## MTARC2 – MOSC domain-containing protein, Felis catus

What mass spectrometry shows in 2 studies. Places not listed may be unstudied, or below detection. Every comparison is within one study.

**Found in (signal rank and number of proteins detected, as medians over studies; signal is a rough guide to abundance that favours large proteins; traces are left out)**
* renal medulla	no. 860 of 2400 (1 study)
* oocytes	no. 1100 of 3200 (1 study)
* renal cortex	no. 980 of 2600 (1 study)